Title: pptr-1, Serine/threonine-protein phosphatase 2A regulatory subunit pptr-1 in Caenorhabditis elegans

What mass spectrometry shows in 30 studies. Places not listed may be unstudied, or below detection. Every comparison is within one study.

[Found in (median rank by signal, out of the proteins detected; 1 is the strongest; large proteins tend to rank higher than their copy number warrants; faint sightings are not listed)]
dauer larva; #570 of 3100 (1 study)
whole body; #960 of 5100 (9 studies, middle half 620 to 1300)
whole animal; #980 of 4700 (4 studies, 900 to 1700)
larva; #940 of 3300 (1 study)
L4 larva; #1000 of 3800 (2 studies, 800 to 1200)
whole organism; #1100 of 4100 (6 studies, 760 to 1600)
embryo; #740 of 1900 (1 study)
young adult; #1500 of 5200 (2 studies, 850 to 2200)
gravid adult; #1400 of 3400 (1 study)
adult worm; #1100 of 2100 (1 study)
gonad; #1300 of 2500 (1 study)

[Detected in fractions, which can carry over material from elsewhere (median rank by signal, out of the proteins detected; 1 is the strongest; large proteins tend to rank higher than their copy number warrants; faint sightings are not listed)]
whole-animal lysate, insoluble fraction; #470 of 2700 (1 study)
whole-animal lysate, soluble fraction; #700 of 4000 (1 study)
whole animal, insoluble fraction; #900 of 3900 (1 study)
L4 larva, mitochondria; #1500 of 5900 (1 study)

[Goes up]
insoluble fraction of lysate from non-synchronized hsp-17 deletion Caenorhabditis elegans heated at 37 °C; added Sip1 vs no added chaperone: 1.5x (n=4)

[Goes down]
whole daf-2(e1370) mutant Caenorhabditis elegans larvae; L3 larvae (exiting dauer) vs dauer larvae: 2.7x (n=3)
soluble fraction of lysate from non-synchronized hsp-17 deletion Caenorhabditis elegans heated at 37 °C; added Sip1 vs no added chaperone: 1.7x (n=4)
whole adult C. elegans worms; day 5 vs day 1 of adulthood, wild type: 1.7x (n=4)

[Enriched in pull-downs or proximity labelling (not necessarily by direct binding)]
anti-GFP pull-downs from embryos of Caenorhabditis elegans; MEG-1::GFP pull-down vs untagged N2 control: quantified only in MEG-1::GFP (n=2)